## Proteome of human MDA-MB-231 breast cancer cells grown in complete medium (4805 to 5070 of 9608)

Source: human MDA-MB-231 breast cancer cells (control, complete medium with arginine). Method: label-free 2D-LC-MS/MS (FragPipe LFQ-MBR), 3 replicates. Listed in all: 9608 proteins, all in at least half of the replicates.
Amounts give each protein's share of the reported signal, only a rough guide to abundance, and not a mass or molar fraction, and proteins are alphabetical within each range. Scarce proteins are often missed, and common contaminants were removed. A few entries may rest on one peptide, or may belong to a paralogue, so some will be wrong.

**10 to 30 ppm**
{"symbol": "ALDH5A1", "name": "Succinate-semialdehyde dehydrogenase, mitochondrial"}
{"symbol": "AMPD3", "name": "AMP deaminase 3"}
{"symbol": "ANGEL2", "name": "Protein angel homolog 2"}
{"symbol": "ANKRD40", "name": "Ankyrin repeat domain-containing protein 40"}
{"symbol": "AP4E1", "name": "AP-4 complex subunit epsilon-1"}
{"symbol": "APC", "name": "Adenomatous polyposis coli protein"}
{"symbol": "ARHGEF11", "name": "Rho guanine nucleotide exchange factor 11"}
{"symbol": "ARL1", "name": "ADP-ribosylation factor-like protein 1"}
{"symbol": "ARL2BP", "name": "ADP-ribosylation factor-like protein 2-binding protein"}
{"symbol": "ASB1", "name": "Ankyrin repeat and SOCS box protein 1"}
{"symbol": "ASL", "name": "Argininosuccinate lyase"}
{"symbol": "ATP6V0A2", "name": "V-type proton ATPase 116 kDa subunit a 2"}
{"symbol": "ATP6V0C", "name": "V-type proton ATPase 16 kDa proteolipid subunit c"}
{"symbol": "AURKB", "name": "Aurora kinase B"}
{"symbol": "BET1L", "name": "BET1-like protein"}
{"symbol": "BSDC1", "name": "BSD domain-containing protein 1"}
{"symbol": "C5orf22", "name": "UPF0489 protein C5orf22"}
{"symbol": "CCDC18", "name": "Coiled-coil domain-containing protein 18"}
{"symbol": "CDC42EP2", "name": "Cdc42 effector protein 2"}
{"symbol": "CDK5RAP2", "name": "CDK5 regulatory subunit-associated protein 2"}
{"symbol": "CEP44", "name": "Centrosomal protein of 44 kDa"}
{"symbol": "CHAC2", "name": "Glutathione-specific gamma-glutamylcyclotransferase 2"}
{"symbol": "CLCN3", "name": "H(+)/Cl(-) exchange transporter 3"}
{"symbol": "COL4A2", "name": "Collagen alpha-2(IV) chain"}
{"symbol": "CPNE8", "name": "Copine-8"}
{"symbol": "CROCC", "name": "Rootletin"}
{"symbol": "DCAF10", "name": "DDB1- and CUL4-associated factor 10"}
{"symbol": "DDX4", "name": "Probable ATP-dependent RNA helicase DDX4"}
{"symbol": "DENND4C", "name": "DENN domain-containing protein 4C"}
{"symbol": "DGAT1", "name": "Diacylglycerol O-acyltransferase 1"}
{"symbol": "DNAJB4", "name": "DnaJ homolog subfamily B member 4"}
{"symbol": "DPAGT1", "name": "UDP-N-acetylglucosamine--dolichyl-phosphate N-acetylglucosaminephosphotransferase"}
{"symbol": "DPH1", "name": "2-(3-amino-3-carboxypropyl)histidine synthase subunit 1"}
{"symbol": "DPP7", "name": "Dipeptidyl peptidase 2"}
{"symbol": "EHMT1", "name": "Histone-lysine N-methyltransferase EHMT1"}
{"symbol": "EHMT2", "name": "Histone-lysine N-methyltransferase EHMT2"}
{"symbol": "ENST00000035383.5", "name": ""}
{"symbol": "ENST00000217964.7", "name": ""}
{"symbol": "ENST00000245541.6", "name": ""}
{"symbol": "ENST00000302779.5", "name": ""}
{"symbol": "ENST00000327551.6", "name": ""}
{"symbol": "ENST00000371070.4", "name": ""}
{"symbol": "ENST00000404338.3", "name": ""}
{"symbol": "ENST00000431794.3", "name": ""}
{"symbol": "ENST00000452765.2", "name": ""}
{"symbol": "EP300", "name": "Histone acetyltransferase p300"}
{"symbol": "EP400", "name": "E1A-binding protein p400"}
{"symbol": "ERAP2", "name": "Endoplasmic reticulum aminopeptidase 2"}
{"symbol": "FARS2", "name": "Phenylalanine--tRNA ligase, mitochondrial"}
{"symbol": "FBXO45", "name": "F-box/SPRY domain-containing protein 1"}
{"symbol": "FHIT", "name": "Bis(5'-adenosyl)-triphosphatase"}
{"symbol": "FIBP", "name": "Acidic fibroblast growth factor intracellular-binding protein"}
{"symbol": "FILIP1L", "name": "Filamin A-interacting protein 1-like"}
{"symbol": "FLCN", "name": "Folliculin"}
{"symbol": "FOXP1", "name": "Forkhead box protein P1"}
{"symbol": "FSAF1", "name": "40S small subunit processome assembly factor 1"}
{"symbol": "GAK", "name": "Cyclin-G-associated kinase"}
{"symbol": "GATB", "name": "Glutamyl-tRNA(Gln) amidotransferase subunit B, mitochondrial"}
{"symbol": "GCC1", "name": "GRIP and coiled-coil domain-containing protein 1"}
{"symbol": "GGA2", "name": "ADP-ribosylation factor-binding protein GGA2"}
{"symbol": "GK", "name": "Glycerol kinase"}
{"symbol": "GNAI1", "name": "Guanine nucleotide-binding protein G(i) subunit alpha-1"}
{"symbol": "GOLPH3L", "name": "Golgi phosphoprotein 3-like"}
{"symbol": "HAUS8", "name": "HAUS augmin-like complex subunit 8"}
{"symbol": "HCFC2", "name": "Host cell factor 2"}
{"symbol": "HIKESHI", "name": "Protein Hikeshi"}
{"symbol": "HSCB", "name": "Iron-sulfur cluster co-chaperone protein HscB"}
{"symbol": "IFRD2", "name": "Interferon-related developmental regulator 2"}
{"symbol": "IRAK4", "name": "Interleukin-1 receptor-associated kinase 4"}
{"symbol": "KDM2A", "name": "Lysine-specific demethylase 2A"}
{"symbol": "KIFAP3", "name": "Kinesin-associated protein 3"}
{"symbol": "L3HYPDH", "name": "Trans-3-hydroxy-L-proline dehydratase"}
{"symbol": "LPCAT2", "name": "Lysophosphatidylcholine acyltransferase 2"}
{"symbol": "MARS2", "name": "Methionine--tRNA ligase, mitochondrial"}
{"symbol": "MCRS1", "name": "Microspherule protein 1"}
{"symbol": "MED4", "name": "Mediator of RNA polymerase II transcription subunit 4"}
{"symbol": "MOCS2", "name": "Molybdopterin synthase catalytic subunit"}
{"symbol": "MON1B", "name": "Vacuolar fusion protein MON1 homolog B"}
{"symbol": "MSRB2", "name": "Methionine-R-sulfoxide reductase B2, mitochondrial"}
{"symbol": "NABP2", "name": "SOSS complex subunit B1"}
{"symbol": "NBEAL2", "name": "Neurobeachin-like protein 2"}
{"symbol": "NEU1", "name": "Sialidase-1"}
{"symbol": "NFYA", "name": "Nuclear transcription factor Y subunit alpha"}
{"symbol": "NIN", "name": "Ninein"}
{"symbol": "NRAS", "name": "GTPase NRas"}
{"symbol": "NUBP2", "name": "Cytosolic Fe-S cluster assembly factor NUBP2"}
{"symbol": "OPA3", "name": "Optic atrophy 3 protein"}
{"symbol": "PACC1", "name": "Proton-activated chloride channel"}
{"symbol": "PDF", "name": "Peptide deformylase, mitochondrial"}
{"symbol": "PDK3", "name": "[Pyruvate dehydrogenase (acetyl-transferring)] kinase isozyme 3, mitochondrial"}
{"symbol": "PDZD11", "name": "PDZ domain-containing protein 11"}
{"symbol": "PINX1", "name": "PIN2/TERF1-interacting telomerase inhibitor 1"}
{"symbol": "PLAT", "name": "Tissue-type plasminogen activator"}
{"symbol": "PLEKHO2", "name": "Pleckstrin homology domain-containing family O member 2"}
{"symbol": "POFUT2", "name": "GDP-fucose protein O-fucosyltransferase 2"}
{"symbol": "POLR1F", "name": "DNA-directed RNA polymerase I subunit RPA43"}
{"symbol": "PPP1R12C", "name": "Protein phosphatase 1 regulatory subunit 12C"}
{"symbol": "PTAR1", "name": "Protein prenyltransferase alpha subunit repeat-containing protein 1"}
{"symbol": "PTPDC1", "name": "Protein tyrosine phosphatase domain-containing protein 1"}
{"symbol": "PTTG1", "name": "Securin"}
{"symbol": "RASEF", "name": "Ras and EF-hand domain-containing protein"}
{"symbol": "RDH13", "name": "Retinol dehydrogenase 13"}
{"symbol": "REEP3", "name": "Receptor expression-enhancing protein 3"}
{"symbol": "REEP6", "name": "Receptor expression-enhancing protein 6"}
{"symbol": "RELB", "name": "Transcription factor RelB"}
{"symbol": "RIPK2", "name": "Receptor-interacting serine/threonine-protein kinase 2"}
{"symbol": "RLIG1", "name": "RNA ligase 1"}
{"symbol": "SAT2", "name": "Thialysine N-epsilon-acetyltransferase"}
{"symbol": "SBNO1", "name": "Protein strawberry notch homolog 1"}
{"symbol": "SCRN3", "name": "Secernin-3"}
{"symbol": "SH2D4A", "name": "SH2 domain-containing protein 4A"}
{"symbol": "SH3BP5L", "name": "SH3 domain-binding protein 5-like"}
{"symbol": "SLC30A6", "name": "Zinc transporter 6"}
{"symbol": "SLC33A1", "name": "Acetyl-coenzyme A transporter 1"}
{"symbol": "SLC35A3", "name": "UDP-N-acetylglucosamine transporter"}
{"symbol": "SLC35F3", "name": "Solute carrier family 35 member F3"}
{"symbol": "SMG6", "name": "Telomerase-binding protein EST1A"}
{"symbol": "STBD1", "name": "Starch-binding domain-containing protein 1"}
{"symbol": "STK17A", "name": "Serine/threonine-protein kinase 17A"}
{"symbol": "TAF4", "name": "Transcription initiation factor TFIID subunit 4"}
{"symbol": "TAMM41", "name": "Phosphatidate cytidylyltransferase, mitochondrial"}
{"symbol": "TBP", "name": "TATA-box-binding protein"}
{"symbol": "TGFBR1", "name": "TGF-beta receptor type-1"}
{"symbol": "THUMPD2", "name": "U6 snRNA (guanine-N(2))-methyltransferase THUMPD2"}
{"symbol": "TMEM115", "name": "Transmembrane protein 115"}
{"symbol": "TRAPPC1", "name": "Trafficking protein particle complex subunit 1"}
{"symbol": "TRAPPC2L", "name": "Trafficking protein particle complex subunit 2-like protein"}
{"symbol": "TSPAN14", "name": "Tetraspanin-14"}
{"symbol": "TTI2", "name": "TELO2-interacting protein 2"}
{"symbol": "TTL", "name": "Tubulin--tyrosine ligase"}
{"symbol": "TUBB2A", "name": "Tubulin beta-2A chain"}
{"symbol": "ULBP2", "name": "UL16-binding protein 2"}
{"symbol": "UNC119B", "name": "Protein unc-119 homolog B"}
{"symbol": "ZCCHC17", "name": "Zinc finger CCHC domain-containing protein 17"}
{"symbol": "ZFP36L1", "name": "mRNA decay activator protein ZFP36L1"}
{"symbol": "ZNF292", "name": "Zinc finger protein 292"}
{"symbol": "ZNF346", "name": "Zinc finger protein 346"}

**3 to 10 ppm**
{"gene": "ACTB", "protein name": "Actin, cytoplasmic 1"}
{"gene": "AKT2", "protein name": "RAC-beta serine/threonine-protein kinase"}
{"gene": "ALAS1", "protein name": "5-aminolevulinate synthase, non-specific, mitochondrial"}
{"gene": "ALKBH4", "protein name": "Alpha-ketoglutarate-dependent dioxygenase alkB homolog 4"}
{"gene": "ANKRD13A", "protein name": "Ankyrin repeat domain-containing protein 13A"}
{"gene": "APBB2", "protein name": "Amyloid beta precursor protein binding family B member 2"}
{"gene": "ARHGAP21", "protein name": "Rho GTPase-activating protein 21"}
{"gene": "ARID4B", "protein name": "AT-rich interactive domain-containing protein 4B"}
{"gene": "ARMH3", "protein name": "Armadillo-like helical domain-containing protein 3"}
{"gene": "ATR", "protein name": "Serine/threonine-protein kinase ATR"}
{"gene": "BACH1", "protein name": "Transcription regulator protein BACH1"}
{"gene": "BLOC1S4", "protein name": "Biogenesis of lysosome-related organelles complex 1 subunit 4"}
{"gene": "C1orf198", "protein name": "Uncharacterized protein C1orf198"}
{"gene": "CD22", "protein name": "B-cell receptor CD22"}
{"gene": "CDC45", "protein name": "Cell division control protein 45 homolog"}
{"gene": "CDH11", "protein name": "Cadherin-11"}
{"gene": "CENPH", "protein name": "Centromere protein H"}
{"gene": "CEP85", "protein name": "Centrosomal protein of 85 kDa"}
{"gene": "CFAP251", "protein name": "Cilia- and flagella-associated protein 251"}
{"gene": "CHAF1B", "protein name": "Chromatin assembly factor 1 subunit B"}
{"gene": "CHEK1", "protein name": "Serine/threonine-protein kinase Chk1"}
{"gene": "CHKA", "protein name": "Choline kinase alpha"}
{"gene": "CIC", "protein name": "Protein capicua homolog"}
{"gene": "COL6A1", "protein name": "Collagen alpha-1(VI) chain"}
{"gene": "CSNK1G3", "protein name": "Casein kinase I isoform gamma-3"}
{"gene": "CTDSPL2", "protein name": "CTD small phosphatase-like protein 2"}
{"gene": "CXXC1", "protein name": "CXXC-type zinc finger protein 1"}
{"gene": "CYB561D2", "protein name": "Transmembrane reductase CYB561D2"}
{"gene": "DDX59", "protein name": "Probable ATP-dependent RNA helicase DDX59"}
{"gene": "DENND6A", "protein name": "Protein DENND6A"}
{"gene": "DIS3L", "protein name": "DIS3-like exonuclease 1"}
{"gene": "DOCK4", "protein name": "Dedicator of cytokinesis protein 4"}
{"gene": "EIF2AK4", "protein name": "eIF-2-alpha kinase GCN2"}
{"gene": "ELL", "protein name": "RNA polymerase II elongation factor ELL"}
{"gene": "ENST00000358621.4", "protein name": ""}
{"gene": "ENST00000368881.4", "protein name": ""}
{"gene": "ENST00000392837.4", "protein name": ""}
{"gene": "ENST00000409774.1", "protein name": ""}
{"gene": "FAM210A", "protein name": "Protein FAM210A"}
{"gene": "GEMIN8", "protein name": "Gem-associated protein 8"}
{"gene": "GMEB2", "protein name": "Glucocorticoid modulatory element-binding protein 2"}
{"gene": "HAUS7", "protein name": "HAUS augmin-like complex subunit 7"}
{"gene": "HEATR5B", "protein name": "HEAT repeat-containing protein 5B"}
{"gene": "HERPUD1", "protein name": "Homocysteine-responsive endoplasmic reticulum-resident ubiquitin-like domain member 1 protein"}
{"gene": "IRS1", "protein name": "Insulin receptor substrate 1"}
{"gene": "ITPK1", "protein name": "Inositol-tetrakisphosphate 1-kinase"}
{"gene": "JMJD1C", "protein name": "Probable JmjC domain-containing histone demethylation protein 2C"}
{"gene": "JMY", "protein name": "Junction-mediating and -regulatory protein"}
{"gene": "KCTD3", "protein name": "BTB/POZ domain-containing protein KCTD3"}
{"gene": "LARP6", "protein name": "La-related protein 6"}
{"gene": "LPCAT4", "protein name": "Lysophospholipid acyltransferase LPCAT4"}
{"gene": "LSM3", "protein name": "U6 snRNA-associated Sm-like protein LSm3"}
{"gene": "MAP2K7", "protein name": "Dual specificity mitogen-activated protein kinase kinase 7"}
{"gene": "MED31", "protein name": "Mediator of RNA polymerase II transcription subunit 31"}
{"gene": "MELK", "protein name": "Maternal embryonic leucine zipper kinase"}
{"gene": "METTL1", "protein name": "tRNA (guanine-N(7)-)-methyltransferase"}
{"gene": "METTL17", "protein name": "Ribosome assembly protein METTL17, mitochondrial"}
{"gene": "MGLL", "protein name": "Monoglyceride lipase"}
{"gene": "MIB1", "protein name": "E3 ubiquitin-protein ligase MIB1"}
{"gene": "MICU2", "protein name": "Calcium uptake protein 2, mitochondrial"}
{"gene": "MMAB", "protein name": "Corrinoid adenosyltransferase MMAB"}
{"gene": "MPP1", "protein name": "55 kDa erythrocyte membrane protein"}
{"gene": "MRPL35", "protein name": "Large ribosomal subunit protein bL35m"}
{"gene": "MTCL2", "protein name": "Microtubule cross-linking factor 2"}
{"gene": "NAV3", "protein name": "Neuron navigator 3"}
{"gene": "NDUFB8", "protein name": "NADH dehydrogenase [ubiquinone] 1 beta subcomplex subunit 8, mitochondrial"}
{"gene": "NFRKB", "protein name": "Nuclear factor related to kappa-B-binding protein"}
{"gene": "NIPA1", "protein name": "Magnesium transporter NIPA1"}
{"gene": "NOL4L", "protein name": "Nucleolar protein 4-like"}
{"gene": "NOTCH2", "protein name": "Neurogenic locus notch homolog protein 2"}
{"gene": "NPEPL1", "protein name": "Probable aminopeptidase NPEPL1"}
{"gene": "NSMCE1", "protein name": "Non-structural maintenance of chromosomes element 1 homolog"}
{"gene": "PALS1", "protein name": "Protein PALS1"}
{"gene": "PANK2", "protein name": "Pantothenate kinase 2, mitochondrial"}
{"gene": "PCBD2", "protein name": "Pterin-4-alpha-carbinolamine dehydratase 2"}
{"gene": "PCDHA13", "protein name": "Protocadherin alpha-13"}
{"gene": "PDE4DIP", "protein name": "Myomegalin"}
{"gene": "PI4KB", "protein name": "Phosphatidylinositol 4-kinase beta"}
{"gene": "PISD", "protein name": "Phosphatidylserine decarboxylase proenzyme, mitochondrial"}
{"gene": "PLEKHA6", "protein name": "Pleckstrin homology domain-containing family A member 6"}
{"gene": "POGK", "protein name": "Pogo transposable element with KRAB domain"}
{"gene": "POLA2", "protein name": "DNA polymerase alpha subunit B"}
{"gene": "POLG", "protein name": "DNA polymerase subunit gamma-1"}
{"gene": "PTPRE", "protein name": "Receptor-type tyrosine-protein phosphatase epsilon"}
{"gene": "RAB27B", "protein name": "Ras-related protein Rab-27B"}
{"gene": "RAB2B", "protein name": "Ras-related protein Rab-2B"}
{"gene": "RAD18", "protein name": "E3 ubiquitin-protein ligase RAD18"}
{"gene": "RCOR3", "protein name": "REST corepressor 3"}
{"gene": "RMI2", "protein name": "RecQ-mediated genome instability protein 2"}
{"gene": "RNF10", "protein name": "E3 ubiquitin-protein ligase RNF10"}
{"gene": "RNF11", "protein name": "RING finger protein 11"}
{"gene": "RPL22L1", "protein name": "Ribosomal protein eL22-like"}
{"gene": "SHARPIN", "protein name": "Sharpin"}
{"gene": "SLC19A2", "protein name": "Thiamine transporter 1"}
{"gene": "SPAG1", "protein name": "Sperm-associated antigen 1"}
{"gene": "SPG21", "protein name": "Maspardin"}
{"gene": "SSH3", "protein name": "Protein phosphatase Slingshot homolog 3"}
{"gene": "STARD13", "protein name": "StAR-related lipid transfer protein 13"}
{"gene": "STEEP1", "protein name": "STING ER exit protein"}
{"gene": "TAF9", "protein name": "Transcription initiation factor TFIID subunit 9"}
{"gene": "TANC1", "protein name": "Protein TANC1"}
{"gene": "TAPT1", "protein name": "Transmembrane anterior posterior transformation protein 1 homolog"}
{"gene": "TBC1D8", "protein name": "TBC1 domain family member 8"}
{"gene": "TLE3", "protein name": "Transducin-like enhancer protein 3"}
{"gene": "TLE5", "protein name": "TLE family member 5"}
{"gene": "TMCC3", "protein name": "Transmembrane and coiled-coil domain protein 3"}
{"gene": "TMEM160", "protein name": "Transmembrane protein 160"}
{"gene": "TONSL", "protein name": "Tonsoku-like protein"}
{"gene": "TRAFD1", "protein name": "TRAF-type zinc finger domain-containing protein 1"}
{"gene": "TRAPPC13", "protein name": "Trafficking protein particle complex subunit 13"}
{"gene": "TRIM16", "protein name": "Tripartite motif-containing protein 16"}
{"gene": "TSC1", "protein name": "Hamartin"}
{"gene": "TSEN2", "protein name": "tRNA-splicing endonuclease subunit Sen2"}
{"gene": "TTK", "protein name": "Dual specificity protein kinase TTK"}
{"gene": "TUFT1", "protein name": "Tuftelin"}
{"gene": "UBE3B", "protein name": "Ubiquitin-protein ligase E3B"}
{"gene": "UBTD1", "protein name": "Ubiquitin domain-containing protein 1"}
{"gene": "UHRF2", "protein name": "E3 ubiquitin-protein ligase UHRF2"}
{"gene": "USP22", "protein name": "Ubiquitin carboxyl-terminal hydrolase 22"}
{"gene": "USP25", "protein name": "Ubiquitin carboxyl-terminal hydrolase 25"}
{"gene": "VHL", "protein name": "von Hippel-Lindau disease tumor suppressor"}
{"gene": "VPS18", "protein name": "Vacuolar protein sorting-associated protein 18 homolog"}
{"gene": "WLS", "protein name": "Protein wntless homolog"}
{"gene": "WWC3", "protein name": "Protein WWC3"}
{"gene": "XPNPEP3", "protein name": "Xaa-Pro aminopeptidase 3"}
{"gene": "ZC3H8", "protein name": "Zinc finger CCCH domain-containing protein 8"}
{"gene": "ZMAT2", "protein name": "Zinc finger matrin-type protein 2"}
{"gene": "ZNF451", "protein name": "E3 SUMO-protein ligase ZNF451"}
{"gene": "ZNF462", "protein name": "Zinc finger protein 462"}